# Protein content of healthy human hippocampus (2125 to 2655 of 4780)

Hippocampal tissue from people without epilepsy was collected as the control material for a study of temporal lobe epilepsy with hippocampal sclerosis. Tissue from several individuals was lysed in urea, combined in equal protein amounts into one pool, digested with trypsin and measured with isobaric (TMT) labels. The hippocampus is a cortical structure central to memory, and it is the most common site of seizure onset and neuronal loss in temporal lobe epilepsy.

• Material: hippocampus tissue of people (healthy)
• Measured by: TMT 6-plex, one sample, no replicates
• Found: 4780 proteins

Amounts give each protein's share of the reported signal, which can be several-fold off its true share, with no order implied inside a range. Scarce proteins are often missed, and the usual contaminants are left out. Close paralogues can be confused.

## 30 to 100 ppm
Alanyl-tRNA editing protein Aarsd1 (AARSD1); L-aminoadipate-semialdehyde dehydrogenase-phosphopantetheinyl transferase (AASDHPPT); ATP-binding cassette sub-family D member 3 (ABCD3); sn-1-specific diacylglycerol lipase ABHD11 (ABHD11); Lysophosphatidylserine lipase ABHD12 (ABHD12); Putative protein-lysine deacylase ABHD14B (ABHD14B); BRISC complex subunit Abraxas 2 (ABRAXAS2); Short-chain specific acyl-CoA dehydrogenase, mitochondrial (ACADS); Acyl-coenzyme A thioesterase 8 (ACOT8); Peroxisomal acyl-coenzyme A oxidase 1 (ACOX1); Long-chain-fatty-acid--CoA ligase ACSBG1 (ACSBG1); Fatty acid CoA ligase Acsl3 (ACSL3); Long-chain-fatty-acid--CoA ligase 4 (ACSL4); Acyl-CoA synthetase short-chain family member 3, mitochondrial (ACSS3); Actin-related protein 10 (ACTR10); Disintegrin and metalloproteinase domain-containing protein 10 (ADAM10); Adhesion G protein-coupled receptor B2 (ADGRB2); Adenosine kinase (ADK); 2-aminoethanethiol dioxygenase (ADO); Arf-GAP with GTPase, ANK repeat and PH domain-containing protein 1 (AGAP1).
Angiotensinogen (AGT); Adenosylhomocysteinase 3 (AHCYL2); Alpha-2-HS-glycoprotein (AHSG); Aminoacyl tRNA synthase complex-interacting multifunctional protein 2 (AIMP2); A-kinase anchor protein 5 (AKAP5); A-kinase anchor protein 7 isoform gamma (AKAP7); Aldehyde dehydrogenase X, mitochondrial (ALDH1B1); Aldehyde dehydrogenase family 3 member A2 (ALDH3A2); Ankyrin repeat domain-containing protein 29 (ANKRD29); Amyloid beta precursor protein binding family B member 1 (APBB1); Apolipoprotein A-II (APOA2); MICOS complex subunit MIC27 (APOOL); DCC-interacting protein 13-beta (APPL2); Adenine phosphoribosyltransferase (APRT); Rho GTPase-activating protein 23 (ARHGAP23); Rho GTPase-activating protein 32 (ARHGAP32); Rho GTPase-activating protein 5 (ARHGAP5); Rho guanine nucleotide exchange factor 12 (ARHGEF12); ADP-ribosylation factor-like protein 2 (ARL2); Armadillo repeat-containing protein 1 (ARMC1).
Armadillo repeat-containing protein 10 (ARMC10); Armadillo repeat-containing X-linked protein 3 (ARMCX3); Argininosuccinate lyase (ASL); Tether containing UBX domain for GLUT4 (ASPSCR1); Ubiquitin-like-conjugating enzyme ATG3 (ATG3); Copper transport protein ATOX1 (ATOX1); ATP synthase mitochondrial F1 complex assembly factor 1 (ATPAF1); Late secretory pathway protein AVL9 homolog (AVL9); Beta-2-microglobulin (B2M); Beta-1,4-glucuronyltransferase 1 (B4GAT1); BRISC and BRCA1-A complex member 1 (BABAM1); BAG family molecular chaperone regulator 5 (BAG5); Basal cell adhesion molecule (BCAM); B-cell receptor-associated protein 29 (BCAP29); Bcl-2-like protein 13 (BCL2L13); Serine/threonine-protein kinase BRSK2 (BRSK2); BTB/POZ domain-containing protein 8 (BTBD8); C2 calcium-dependent domain-containing protein 4C (C2CD4C); UPF0598 protein C8orf82 (C8orf82); Voltage-dependent calcium channel gamma-2 subunit (CACNG2).
Calcium/calmodulin-dependent protein kinase kinase 2 (CAMKK2); Calcium-regulated heat-stable protein 1 (CARHSP1); Histone-arginine methyltransferase CARM1 (CARM1); Carbonyl reductase [NADPH] 3 (CBR3); Coiled-coil and C2 domain-containing protein 1A (CC2D1A); Coiled-coil domain-containing protein 124 (CCDC124); Coiled-coil domain-containing protein 92 (CCDC92); Cholecystokinin (CCK); OX-2 membrane glycoprotein (CD200); Complement decay-accelerating factor (CD55); Cdc42 effector protein 1 (CDC42EP1); Cadherin-10 (CDH10); Cyclin-dependent kinase 14 (CDK14); Cyclin-dependent kinase 18 (CDK18); CUGBP Elav-like family member 2 (CELF2); CUGBP Elav-like family member 4 (CELF4); Centrosomal protein of 41 kDa (CEP41); Centrin-2 (CETN2); Chitinase domain-containing protein 1 (CHID1); Charged multivesicular body protein 1a (CHMP1A).
Charged multivesicular body protein 1b (CHMP1B); Charged multivesicular body protein 4a (CHMP4A); Charged multivesicular body protein 7 (CHMP7); N-chimaerin (CHN1); Cytoskeleton-associated protein 4 (CKAP4); Creatine kinase M-type (CKM); Methylosome subunit pICln (CLNS1A); Mitochondrial disaggregase (CLPB); Clustered mitochondria protein homolog (CLUH); Clavesin-1 (CLVS1); Clavesin-2 (CLVS2); Connector enhancer of kinase suppressor of ras 2 (CNKSR2); Protein canopy homolog 2 (CNPY2); Contactin-associated protein-like 5 (CNTNAP5); Cytochrome c oxidase assembly factor 5 (COA5); Bifunctional coenzyme A synthase (COASY); COP9 signalosome complex subunit 7a (COPS7A); COP9 signalosome complex subunit 8 (COPS8); Coatomer subunit zeta-1 (COPZ1); Ceruloplasmin (CP).
Complexin-3 (CPLX3); Copine-2 (CPNE2); Cleavage and polyadenylation specificity factor subunit 6 (CPSF6); Carnitine O-palmitoyltransferase 1, liver isoform (CPT1A); Cellular retinoic acid-binding protein 1 (CRABP1); CREB-regulated transcription coactivator 1 (CRTC1); Casein kinase II subunit alpha' (CSNK2A2); Catenin alpha-1 (CTNNA1); Plasma membrane ascorbate-dependent reductase CYBRD1 (CYBRD1); Disheveled-associated activator of morphogenesis 1 (DAAM1); Aspartate--tRNA ligase, mitochondrial (DARS2); Dynactin subunit 5 (DCTN5); Neutrophil defensin 1 (DEFA1); Diacylglycerol kinase alpha (DGKA); Diacylglycerol kinase theta (DGKQ); Dehydrogenase/reductase SDR family member 11 (DHRS11); Dehydrogenase/reductase SDR family member 7 (DHRS7); ATP-dependent RNA helicase DHX15 (DHX15); Protein diaphanous homolog 2 (DIAPH2); DIS3-like exonuclease 2 (DIS3L2).
DmX-like protein 1 (DMXL1); DnaJ homolog subfamily A member 4 (DNAJA4); DnaJ homolog subfamily B member 11 (DNAJB11); Probable E3 ubiquitin-protein ligase DTX3 (DTX3); Thymidylate kinase (DTYMK); Enoyl-CoA delta isomerase 1, mitochondrial (ECI1); Enoyl-CoA delta isomerase 2 (ECI2); Enhancer of mRNA-decapping protein 4 (EDC4); Endothelial differentiation-related factor 1 (EDF1); EF-hand domain-containing protein D1 (EFHD1); 116 kDa U5 small nuclear ribonucleoprotein component (EFTUD2); Epidermal growth factor receptor (EGFR); EH domain-binding protein 1 (EHBP1); EH domain-containing protein 2 (EHD2); Eukaryotic translation initiation factor 2A (EIF2A); Translation initiation factor eIF2B subunit alpha (EIF2B1); Eukaryotic translation initiation factor 3 subunit E (EIF3E); Eukaryotic translation initiation factor 3 subunit F (EIF3F); Eukaryotic translation initiation factor 3 subunit L (EIF3L); Eukaryotic translation initiation factor 4 gamma 3 (EIF4G3).
ELAV-like protein 3 (ELAVL3); Beta-enolase (ENO3); Bifunctional epoxide hydrolase 2 (EPHX2); Endoplasmic reticulum aminopeptidase 1 (ERAP1); Endoplasmic reticulum lectin 1 (ERLEC1); EVI5-like protein (EVI5L); Ena/VASP-like protein (EVL); FAS-associated factor 1 (FAF1); Soluble lamin-associated protein of 75 kDa (FAM169A); Protein FAM81A (FAM81A); Protein FAM98B (FAM98B); L-fucose kinase (FCSK); Ferredoxin-2, mitochondrial (FDX2); Fibroblast growth factor 12 (FGF12); Acidic fibroblast growth factor intracellular-binding protein (FIBP); FK506-binding protein 15 (FKBP15); Protein flightless-1 homolog (FLII); Fragile X messenger ribonucleoprotein 1 (FMR1); Formin-binding protein 1 (FNBP1); DOMON domain-containing protein FRRS1L (FRRS1L).
Alpha-ketoglutarate-dependent dioxygenase FTO (FTO); Far upstream element-binding protein 3 (FUBP3); FUN14 domain-containing protein 2 (FUNDC2); RNA-binding protein FXR1 (FXR1); Gamma-aminobutyric acid receptor subunit gamma-2 (GABRG2); 1,4-alpha-glucan-branching enzyme (GBE1); Grancalcin (GCA); Stalled ribosome sensor GCN1 (GCN1); Gamma-glutamyl hydrolase (GGH); Geranylgeranyl pyrophosphate synthase (GGPS1); Golgi apparatus protein 1 (GLG1); Glutaredoxin-related protein 5, mitochondrial (GLRX5); GDP-mannose 4,6 dehydratase (GMDS); Mannose-1-phosphate guanylyltransferase catalytic subunit beta (GMPPB); GMP synthase [glutamine-hydrolyzing] (GMPS); Guanine nucleotide-binding protein subunit alpha-11 (GNA11); Guanine nucleotide-binding protein G(i) subunit alpha-3 (GNAI3); Guanine nucleotide-binding protein G(I)/G(S)/G(O) subunit gamma-10 (GNG10); Glypican-1 (GPC1); G-protein coupled receptor 37-like 1 (GPR37L1).
G-protein coupled receptor family C group 5 member B (GPRC5B); Glutamate receptor 4 (GRIA4); Beta-adrenergic receptor kinase 1 (GRK2); Metabotropic glutamate receptor 2 (GRM2); Metabotropic glutamate receptor 3 (GRM3); Eukaryotic peptide chain release factor GTP-binding subunit ERF3A (GSPT1); Glutathione S-transferase theta-2 (GSTT2); General transcription factor II-I (GTF2I); Glycogen [starch] synthase, muscle (GYS1); Histidine--tRNA ligase, mitochondrial (HARS2); Host cell factor 1 (HCFC1); Potassium/sodium hyperpolarization-activated cyclic nucleotide-gated channel 1 (HCN1); Hepatoma-derived growth factor-related protein 3 (HDGFL3); Haloacid dehalogenase-like hydrolase domain-containing protein 3 (HDHD3); Probable E3 ubiquitin-protein ligase HECTD4 (HECTD4); E3 ubiquitin-protein ligase HECW2 (HECW2); Beta-hexosaminidase subunit beta (HEXB); Huntingtin-interacting protein 1 (HIP1); Hydroxymethylglutaryl-CoA lyase, mitochondrial (HMGCL); Homeodomain-only protein (HOPX).
HCLS1-binding protein 3 (HS1BP3); Heat shock factor-binding protein 1 (HSBP1); (3R)-3-hydroxyacyl-CoA dehydrogenase (HSD17B8); Protein HTATIP2 (HTATIP2); Hyccin 2 (HYCC2); Iron-sulfur cluster assembly 2 homolog, mitochondrial (ISCA2); Isochorismatase domain-containing protein 1 (ISOC1); E3 ubiquitin-protein ligase Itchy homolog (ITCH); Integrin beta-2 (ITGB2); Integrin beta-8 (ITGB8); Integral membrane protein 2B (ITM2B); Inosine triphosphate pyrophosphatase (ITPA); Intersectin-2 (ITSN2); Junctional adhesion molecule B (JAM2); Junctional adhesion molecule C (JAM3); Jupiter microtubule associated homolog 1 (JPT1); Kalirin (KALRN); BTB/POZ domain-containing protein KCTD8 (KCTD8); UPF0606 protein KIAA1549L (KIAA1549L); Kinesin-associated protein 3 (KIFAP3).
Importin subunit alpha-7 (KPNA6); Kynurenine--oxoglutarate transaminase 1 (KYAT1); Trans-3-hydroxy-L-proline dehydratase (L3HYPDH); Endoribonuclease LACTB2 (LACTB2); Laminin subunit alpha-5 (LAMA5); Lysosome-associated membrane glycoprotein 1 (LAMP1); Ragulator complex protein LAMTOR5 (LAMTOR5); Leucine-rich repeat LGI family member 3 (LGI3); Protein lin-7 homolog C (LIN7C); Vesicular integral-membrane protein VIP36 (LMAN2); G-protein coupled receptor-associated protein LMBRD2 (LMBRD2); Leucine-rich repeat flightless-interacting protein 2 (LRRFIP2); U6 snRNA-associated Sm-like protein LSm8 (LSM8); Putative RNA-binding protein Luc7-like 2 (LUC7L2); Leucine zipper protein 1 (LUZP1); Latexin (LXN); Acyl-protein thioesterase 1 (LYPLA1); LysM and putative peptidoglycan-binding domain-containing protein 1 (LYSMD1); Protein LZIC (LZIC); Cation-dependent mannose-6-phosphate receptor (M6PR).
ADP-ribose glycohydrolase MACROD1 (MACROD1); Membrane-associated guanylate kinase, WW and PDZ domain-containing protein 1 (MAGI1); Membrane-associated guanylate kinase, WW and PDZ domain-containing protein 2 (MAGI2); Dual specificity mitogen-activated protein kinase kinase 6 (MAP2K6); Serine/threonine-protein kinase MARK1 (MARK1); Muscleblind-like protein 1 (MBNL1); Methylmalonyl-CoA epimerase, mitochondrial (MCEE); Calcium uniporter protein, mitochondrial (MCU); Magnesium-dependent phosphatase 1 (MDP1); Methyl-CpG-binding protein 2 (MECP2); LRP chaperone MESD (MESD); Methyltransferase-like 26 (METTL26); [F-actin]-monooxygenase MICAL3 (MICAL3); Migration and invasion enhancer 1 (MIEN1); Myeloid leukemia factor 2 (MLF2); Molybdopterin synthase sulfur carrier subunit (MOCS2); DBH-like monooxygenase protein 1 (MOXD1); Multiple PDZ domain protein (MPDZ); 55 kDa erythrocyte membrane protein (MPP1); Myosin phosphatase Rho-interacting protein (MPRIP).
3-mercaptopyruvate sulfurtransferase (MPST); Large ribosomal subunit protein uL1m (MRPL1); Myocardin-related transcription factor B (MRTFB); S-methyl-5'-thioadenosine phosphorylase (MTAP); Mitochondrial amidoxime reducing component 2 (MTARC2); Protein LYRIC (MTDH); Mitochondrial fission regulator 1-like (MTFR1L); Serine/threonine-protein kinase mTOR (MTOR); NAC-alpha domain-containing protein 1 (NACAD); NEDD8-activating enzyme E1 regulatory subunit (NAE1); Neuron navigator 1 (NAV1); Neuroblastoma suppressor of tumorigenicity 1 (NBL1); NADH dehydrogenase [ubiquinone] 1 alpha subcomplex subunit 3 (NDUFA3); NADH dehydrogenase [ubiquinone] 1 alpha subcomplex assembly factor 4 (NDUFAF4); NADH dehydrogenase [ubiquinone] 1 alpha subcomplex assembly factor 8 (NDUFAF8); NADH dehydrogenase [ubiquinone] 1 beta subcomplex subunit 8, mitochondrial (NDUFB8); NFU1 iron-sulfur cluster scaffold homolog, mitochondrial (NFU1); Na(+)/H(+) exchange regulatory cofactor NHE-RF2 (NHERF2); NHL repeat-containing protein 2 (NHLRC2); Nidogen-1 (NID1).
Nidogen-2 (NID2); Protein NipSnap homolog 3B (NIPSNAP3B); Nischarin (NISCH); Nucleoside diphosphate kinase homolog 7 (NME7); NmrA-like family domain-containing protein 1 (NMRAL1); BOS complex subunit NOMO2 (NOMO2); Nucleolar protein 56 (NOP56); Nitric oxide synthase 1 (NOS1); NAD(P)H dehydrogenase [quinone] 1 (NQO1); Nuclear receptor-binding protein (NRBP1); Nuclear receptor-binding protein 2 (NRBP2); Neuropilin-1 (NRP1); 5'(3')-deoxyribonucleotidase, cytosolic type (NT5C); 5'-nucleotidase domain-containing protein 1 (NT5DC1); 5'-nucleotidase (NT5E); Cancer-related nucleoside-triphosphatase (NTPCR); Diphosphoinositol polyphosphate phosphohydrolase 3-beta (NUDT11); U8 snoRNA-decapping enzyme (NUDT16); Diphosphoinositol polyphosphate phosphohydrolase 2 (NUDT4); ADP-sugar pyrophosphatase (NUDT5).
Nuclear pore complex protein Nup93 (NUP93); Oligophrenin-1 (OPHN1); Oxysterol-binding protein-related protein 2 (OSBPL2); Polyadenylate-binding protein 4 (PABPC4); Polyadenylate-binding protein 2 (PABPN1); Polyadenylate-binding protein-interacting protein 1 (PAIP1); Palladin (PALLD); Protein PBDC1 (PBDC1); Pterin-4-alpha-carbinolamine dehydratase (PCBD1); Protocadherin-7 (PCDH7); PEST proteolytic signal-containing nuclear protein (PCNP); Neuroendocrine convertase 2 (PCSK2); 2',5'-phosphodiesterase 12 (PDE12); Dual specificity calcium/calmodulin-dependent 3',5'-cyclic nucleotide phosphodiesterase 1B (PDE1B); 3',5'-cyclic-AMP phosphodiesterase 4D (PDE4D); [Pyruvate dehydrogenase [acetyl-transferring]]-phosphatase 1, mitochondrial (PDP1); Prefoldin subunit 2 (PFDN2); Prefoldin subunit 4 (PFDN4); 6-phosphofructo-2-kinase/fructose-2,6-bisphosphatase 2 (PFKFB2); Membrane-associated progesterone receptor component 2 (PGRMC2).
Phosphorylase b kinase regulatory subunit beta (PHKB); Pleckstrin homology-like domain family B member 1 (PHLDB1); Phytanoyl-CoA dioxygenase domain-containing protein 1 (PHYHD1); PRKCA-binding protein (PICK1); Phosphatidylinositol 3-kinase catalytic subunit type 3 (PIK3C3); Phosphatidylinositol 3-kinase regulatory subunit alpha (PIK3R1); Phosphoinositide 3-kinase regulatory subunit 4 (PIK3R4); Plakophilin-2 (PKP2); 1-phosphatidylinositol 4,5-bisphosphate phosphodiesterase delta-3 (PLCD3); Pleckstrin homology domain-containing family A member 5 (PLEKHA5); Perilipin-4 (PLIN4); Plexin-C1 (PLXNC1); Polyribonucleotide nucleotidyltransferase 1, mitochondrial (PNPT1); POTE ankyrin domain family member J (POTEJ); Amidophosphoribosyltransferase (PPAT); Liprin-alpha-4 (PPFIA4); Peptidyl-prolyl cis-trans isomerase H (PPIH); Protein phosphatase 1F (PPM1F); Protein phosphatase 1 regulatory subunit 12C (PPP1R12C); Protein phosphatase 1 regulatory subunit 1B (PPP1R1B).
Serine/threonine-protein phosphatase 2A 56 kDa regulatory subunit gamma isoform (PPP2R5C); Phosphatidylinositol 3,4,5-trisphosphate-dependent Rac exchanger 1 protein (PREX1); Proline dehydrogenase 1, mitochondrial (PRODH); Pre-mRNA-processing-splicing factor 8 (PRPF8); Proline-rich transmembrane protein 3 (PRRT3); Phosphoribosyltransferase domain-containing protein 1 (PRTFDC1); PH and SEC7 domain-containing protein 2 (PSD2); Proteasome subunit beta type-3 (PSMB3); 26S proteasome non-ATPase regulatory subunit 5 (PSMD5); Proteasome activator complex subunit 2 (PSME2); Proteasome inhibitor PI31 subunit (PSMF1); Prothymosin alpha (PTMA); Parathymosin (PTMS); Receptor-type tyrosine-protein phosphatase N2 (PTPRN2); Pseudouridine-5'-phosphatase (PUDP); Poly(U)-binding-splicing factor PUF60 (PUF60); Glycogen phosphorylase, liver form (PYGL); Nicotinate-nucleotide pyrophosphorylase [carboxylating] (QPRT); Ras-related protein Rab-12 (RAB12); Ras-related protein Rab-24 (RAB24).
Ras-related protein Rab-2B (RAB2B); Ras-related protein Rab-3D (RAB3D); Ras-related protein Rab-5C (RAB5C); Ras-related protein Rab-9A (RAB9A); Geranylgeranyl transferase type-2 subunit beta (RABGGTB); UV excision repair protein RAD23 homolog A (RAD23A); DNA repair protein RAD50 (RAD50); RalA-binding protein 1 (RALBP1); Ral GTPase-activating protein subunit alpha-1 (RALGAPA1); Ral GTPase-activating protein subunit beta (RALGAPB); Ran-binding protein 6 (RANBP6); Rap guanine nucleotide exchange factor 4 (RAPGEF4); Ras-associated and pleckstrin homology domains-containing protein 1 (RAPH1); Ras GTPase-activating protein 1 (RASA1); Serine hydrolase RBBP9 (RBBP9); RNA-binding protein 12 (RBM12); RNA-binding protein 14 (RBM14); Calcipressin-1 (RCAN1); Retinol dehydrogenase 11 (RDH11); Retinol dehydrogenase 13 (RDH13).
Retinol dehydrogenase 14 (RDH14); RalBP1-associated Eps domain-containing protein 1 (REPS1); Raftlin (RFTN1); Regulator of G-protein signaling 6 (RGS6); Regulator of G-protein signaling 7-binding protein (RGS7BP); Chaperone Ric-8A (RIC8A); Regulator of microtubule dynamics protein 1 (RMDN1); Regulator of microtubule dynamics protein 3 (RMDN3); mRNA cap guanine-N(7) methyltransferase (RNMT); Large ribosomal subunit protein uL16 (RPL10); Large ribosomal subunit protein eL13 (RPL13); Large ribosomal subunit protein uL22 (RPL17); Large ribosomal subunit protein uL24 (RPL26); Large ribosomal subunit protein eL27 (RPL27); Large ribosomal subunit protein eL29 (RPL29); Large ribosomal subunit protein eL30 (RPL30); Large ribosomal subunit protein eL31 (RPL31); Large ribosomal subunit protein eL36 (RPL36); Large ribosomal subunit protein uL2 (RPL8); Small ribosomal subunit protein uS15 (RPS13).
Small ribosomal subunit protein uS8 (RPS15A); Small ribosomal subunit protein eS21 (RPS21); Small ribosomal subunit protein eS27 (RPS27); Small ribosomal subunit protein eS6 (RPS6); Small ribosomal subunit protein eS7 (RPS7); Regulatory-associated protein of mTOR (RPTOR); Ras suppressor protein 1 (RSU1); Protein S100-A10 (S100A10); Protein S100-A6 (S100A6); Protein S100-A8 (S100A8); Protein S100-A9 (S100A9); Phosphatidylinositol-3-phosphatase SAC1 (SACM1L); Secretory carrier-associated membrane protein 3 (SCAMP3); Secretory carrier-associated membrane protein 4 (SCAMP4); Protein SCO1 homolog, mitochondrial (SCO1); Protein scribble homolog (SCRIB); Secernin-2 (SCRN2); Secernin-3 (SCRN3); Serine dehydratase-like (SDSL); Protein SEC13 homolog (SEC13).
Serpin B9 (SERPINB9); Antithrombin-III (SERPINC1); Pigment epithelium-derived factor (SERPINF1); Histone-lysine N-methyltransferase SETD7 (SETD7); Seizure 6-like protein (SEZ6L); Splicing factor 3B subunit 1 (SF3B1); Small G protein signaling modulator 1 (SGSM1); SH2 domain-containing protein 5 (SH2D5); SH3 and PX domain-containing protein 2A (SH3PXD2A); Serine/threonine-protein kinase SIK3 (SIK3); NAD-dependent protein deacetylase sirtuin-3, mitochondrial (SIRT3); Superkiller complex protein 2 (SKIC2); Superkiller complex protein 8 (SKIC8); Solute carrier family 22 member 23 (SLC22A23); Tricarboxylate transport protein, mitochondrial (SLC25A1); Mitochondrial adenyl nucleotide antiporter SLC25A23 (SLC25A23); Long-chain fatty acid transport protein 4 (SLC27A4); Probable proton-coupled zinc antiporter SLC30A3 (SLC30A3); Proton-coupled zinc antiporter SLC30A9, mitochondrial (SLC30A9); Zinc transporter ZIP10 (SLC39A10).
Sodium-dependent neutral amino acid transporter SLC6A17 (SLC6A17); SWI/SNF complex subunit SMARCC2 (SMARCC2); Structural maintenance of chromosomes protein 3 (SMC3); Syntaphilin (SNPH); U5 small nuclear ribonucleoprotein 200 kDa helicase (SNRNP200); Small nuclear ribonucleoprotein-associated proteins B and B' (SNRPB); Beta-1-syntrophin (SNTB1); Sorting nexin-17 (SNX17); Spermatogenesis-associated protein 20 (SPATA20); SPRY domain-containing protein 4 (SPRYD4); Spectrin alpha chain, erythrocytic 1 (SPTA1); Proto-oncogene tyrosine-protein kinase Src (SRC); Signal recognition particle 14 kDa protein (SRP14); Signal recognition particle subunit SRP54 (SRP54); Signal recognition particle subunit SRP72 (SRP72); SRSF protein kinase 2 (SRPK2); Serine racemase (SRR); Serine/arginine-rich splicing factor 4 (SRSF4); Serine/arginine-rich splicing factor 7 (SRSF7); Somatostatin (SST).
Signal transducing adapter molecule 2 (STAM2); STAM-binding protein (STAMBP); Serine/threonine-protein kinase 38-like (STK38L); Serine/threonine-protein kinase 4 (STK4); Stathmin-3 (STMN3); Stomatin (STOM); Striatin-interacting protein 1 (STRIP1); Striatin-3 (STRN3); Syntaxin-6 (STX6); Syntaxin-binding protein 5-like (STXBP5L); Sulfotransferase 1A1 (SULT1A1); ATP-dependent RNA helicase SUPV3L1, mitochondrial (SUPV3L1); Synaptojanin-2-binding protein (SYNJ2BP); Synemin (SYNM); Synaptopodin-2 (SYNPO2); TGF-beta-activated kinase 1 and MAP3K7-binding protein 1 (TAB1); TATA-binding protein-associated factor 2N (TAF15); Protein TANC2 (TANC2); Serine/threonine-protein kinase TAO2 (TAOK2); TAR DNA-binding protein 43 (TARDBP).
Tax1-binding protein 1 (TAX1BP1); TBC1 domain family member 13 (TBC1D13); Tubulin-specific chaperone C (TBCC); Tubulin-specific chaperone E (TBCE); Transcription elongation factor A protein 1 (TCEA1); T-complex protein 11-like protein 1 (TCP11L1); Testis-expressed protein 2 (TEX2); Threonine synthase-like 1 (THNSL1); Mitochondrial import inner membrane translocase subunit TIM50 (TIMM50); Mitochondrial import inner membrane translocase subunit Tim8 A (TIMM8A); Tubulointerstitial nephritis antigen-like (TINAGL1); Transmembrane protein 163 (TMEM163); Transmembrane protein 263 (TMEM263); Thiol S-methyltransferase TMT1A (TMT1A); Tumor necrosis factor alpha-induced protein 8-like protein 3 (TNFAIP8L3); Target of Myb1 membrane trafficking protein (TOM1); TP53-binding protein 1 (TP53BP1); Trafficking protein particle complex subunit 2-like protein (TRAPPC2L); Trafficking protein particle complex subunit 6B (TRAPPC6B); E3 ubiquitin/ISG15 ligase TRIM25 (TRIM25).
E3 ubiquitin-protein ligase TRIM32 (TRIM32); Tripartite motif-containing protein 46 (TRIM46); CCA tRNA nucleotidyltransferase 1, mitochondrial (TRNT1); Hamartin (TSC1); Tuberin (TSC2); Thiosulfate:glutathione sulfurtransferase (TSTD1); Tetratricopeptide repeat protein 9A (TTC9); Tubulin--tyrosine ligase-like protein 12 (TTLL12); Transthyretin (TTR); Tubulin alpha chain-like 3 (TUBAL3); Thioredoxin domain-containing protein 17 (TXNDC17); Splicing factor U2AF 65 kDa subunit (U2AF2); UDP-N-acetylhexosamine pyrophosphorylase (UAP1); Ubiquitin-protein ligase E3C (UBE3C); Ubiquitin-like protein 4A (UBL4A); Ubiquilin-1 (UBQLN1); Ubiquitin recognition factor in ER-associated degradation protein 1 (UFD1); Uridine 5'-monophosphate synthase (UMPS); Ubiquitin carboxyl-terminal hydrolase 10 (USP10); Ubiquitin carboxyl-terminal hydrolase 11 (USP11).
Spermatogenesis-defective protein 39 homolog (VIPAS39); Vacuolar protein sorting-associated protein 33A (VPS33A); Vacuolar protein sorting-associated protein 33B (VPS33B); von Willebrand factor A domain-containing protein 8 (VWA8); Actin-binding protein WASF3 (WASF3); WAS protein family homolog 2 (WASH2P); WD repeat and FYVE domain-containing protein 1 (WDFY1); WD repeat-containing protein 17 (WDR17); Exportin-T (XPOT); Tyrosine-protein kinase Yes (YES1); CAAX prenyl protease 1 homolog (ZMPSTE24).